== Blood plasma proteome of uninfected haptoglobin-knockout mice (rows 1–359 of 1079) ==

Plasma was prepared from tail blood of uninfected haptoglobin-knockout (Hp-/-) mice on a C57BL/6 background. Haptoglobin is a liver-made plasma protein that binds free haemoglobin released from ruptured red blood cells and is also an acute-phase protein.

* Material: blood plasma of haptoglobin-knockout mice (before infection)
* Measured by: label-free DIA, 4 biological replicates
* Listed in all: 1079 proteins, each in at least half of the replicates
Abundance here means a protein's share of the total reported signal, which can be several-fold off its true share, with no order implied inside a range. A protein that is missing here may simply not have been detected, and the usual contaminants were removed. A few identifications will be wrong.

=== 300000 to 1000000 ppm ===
* Alb

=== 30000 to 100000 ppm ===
* Apoa1
* Pzp
* Serpina1a
* Tf

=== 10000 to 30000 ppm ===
* A2m
* C3
* Ces1c
* Fga
* Fgg
* Hba
* Hbb-bs
* Hpx
* Serpina1b
* Serpina1d
* Serpina3k

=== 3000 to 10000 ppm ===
* Apoe
* Apoh
* Fgb
* Gc
* Ighg1
* Kng1
* Kng2
* Mug1
* Plg
* Serpinc1
* Ttr

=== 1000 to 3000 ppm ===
* Ahsg
* Apoa2
* Apoa4
* Apoc1
* Cfh
* Cp
* Cpn2
* F2
* Fetub
* Fn1
* Gsn
* H2-Q10
* Hrg
* Igha
* Ighg2b
* Ighm
* Inhca
* Itih4
* Serpinf2
* Serping1

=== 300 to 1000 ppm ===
* A1bg
* Acta1
* Actb/Actg1
* Adipoq
* Afm
* Agt
* Ambp
* Apob
* Apoc3
* Apoc4
* Apod
* Apom
* Azgp1
* B2m
* C4b
* C4bpa
* C5
* Cfb
* Cfd
* Cfhr2
* Cfi
* Clu
* Cpb2
* Cpn1
* Egfr
* F10
* Gpld1
* Gpx3
* Gpx5
* Igfals
* Ighg3
* Ighv1-42
* Il1rap
* Itih1
* Itih2
* Itih3
* Klkb1
* Lifr
* Mbl2
* Mgam
* Mup10
* P01631 – Ig kappa chain V-II region 26-10
* P01647 – Ig kappa chain V-V region HP 124E1
* Pglyrp2
* Qsox1
* Rbp4
* Serpina1e
* Serpina3m
* Serpina6
* Serpind1
* Vtn

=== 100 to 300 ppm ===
* Apoc2
* C1qb
* C1ra
* C1s1
* C7
* C8a
* C8b
* C8g
* C9
* Cfhr4
* Cfp
* Ecm1
* F12
* F13a1
* F13b
* Fbln1
* Fcn1
* H2ac4/H2ac6/H2ac7/…
* Hgfac
* Ighg2c
* Ighv1-15
* Ighv1-82
* Ighv14-2
* Igkc
* Igkv1-135
* Igkv12-41
* Igkv4-58
* Igkv5-39
* Igkv5-48
* Igkv6-15
* Igkv6-23
* Igkv6-32
* Lcat
* Lrg1
* Masp1
* Masp2
* Mbl1
* P01636 – Ig kappa chain V-V region MOPC 149
* P01878 – Ig alpha chain C region
* Pf4
* Pi16
* Pkm
* Pltp
* Ppbp
* Ppia
* Prdx2
* Saa4
* Serpina10
* Serpina3n
* Serpinf1
* Tcn2

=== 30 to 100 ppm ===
* Ace
* AI182371
* Albfm1
* Aldh8a1
* Apcs
* Bche
* Blvrb
* Btd
* C1qa
* Ca2
* Cd44
* Cd5l
* Ces1b
* Clec3b
* Col1a1
* Cpq
* Crp
* Csf1r
* Ctsb
* Ctse
* Efemp1
* Eno1
* F5
* Fabp4
* Gapdh
* Glycam1
* Gpx1
* H4c1
* Habp2
* Ighv1-62-2
* Ighv1-78
* Ighv4-1
* Ighv5-12
* Ighv6-3
* Ighv6-6
* Ighv7-1
* Ighv7-3
* Ighv9-2
* Igkv10-94
* Igkv12-46
* Igkv17-127
* Igkv2-137
* Igkv4-53
* Igkv4-63
* Igkv6-25
* Igkv6-29
* Igkv8-28
* Igkv9-120
* Igkv9-124
* Iglc1
* Jchain
* Lbp
* Lcp1
* Ldha
* Mst1
* Mup3
* Myh9
* Myl6
* Nme2
* Orm1
* Orm2
* P01654 – Ig kappa chain V-III region PC 2880/PC 1229
* P01663 – Ig kappa chain V-III region PC 4050
* P01803 – Ig heavy chain V region AMPC1
* P18528 – Ig heavy chain V region 6.96
* Pklr
* Pls3
* Pon1
* Postn
* Prdx1
* Prdx6
* Proc
* Pros1
* Psmb2
* Rap1a
* S100a8
* S100a9
* Selenop
* Serpina3c
* Sod1
* Spp2
* Spta1
* Tfpi
* Tfrc
* Thbs1
* Ubb/Ubc/Rps27a/…
* Vwf

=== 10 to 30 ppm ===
* Actn4
* Aldoa
* Amy1
* Amy2a5
* Arhgdib
* Arpc4
* Arpc5
* C2
* C6
* Ca1
* Capza2
* Cd93
* Cdh5
* Ces2e
* Cfhr1
* Cfl1
* Ckb
* Clec11a
* Clic1
* Col3a1
* Cst3
* Cst6
* Ctss
* Dpep2
* Dsp
* Eef1a1
* Eef2
* Eif4a1
* F11
* F9
* Fabp5
* Fap
* Fbln5
* Fcgbp
* Flna
* Flt4
* Fuca1
* Gda
* Gdi2
* Ggh
* Gp1ba
* Gsto1
* H1-2/H1-3
* H2-L
* H2-Q4
* H2bc7/H2bc14/H2bc3/…
* Hsp90ab1
* Hspa5
* Icam1
* Igfbp3
* Ighv1-47
* Ighv1-69
* Ighv1-81
* Ighv10-1
* Ighv13-2
* Ighv5-17
* Ighv5-9-1
* Ighv8-8
* Igkv13-84
* Igkv14-111
* Igkv16-104
* Igkv4-57-1
* Igkv6-13
* Isg15
* Jup
* Lamp2
* Lap3
* Lyve1
* Lyz2
* Man1a1
* Man2b1
* Mdh1
* Mfap4
* Msn
* Myl12b
* Ncam1
* Olfm1
* P01665 – Ig kappa chain V-III region PC 7043
* P01675 – Ig kappa chain V-VI region XRPC 44
* Pepd
* Pgk1
* Pigr
* Pla2g7
* Plec
* Ppic
* Prdx5
* Proz
* Psap
* Psma1
* Psma3
* Psma4
* Psma5
* Psma6
* Rac2
* Rdx
* Rnase4
* S100a6
* Saa2
* Serpina7
* Serpinb1a
* Sh3bgrl
* Sod3
* Sparcl1
* Tgfbi
* Thbs4
* Tkt
* Tln1
* Tpm1
* Tpm3
* Tpm4
* Tpt1
* Tuba1a
* Tuba4a
* Tubb4b
* Tubb5
* Txn
* Txnl1
* Vcam1
* Vcl
* Vcp
* Wdr1
* Ywhae
* Zmym2

The most abundant proteins are the usual major plasma components: albumin, apolipoprotein A-I, pregnancy zone protein, alpha-1-antitrypsin isoforms, transferrin, complement C3 and fibrinogen. Haemoglobin chains are also prominent, probably partly from red cell lysis during sampling.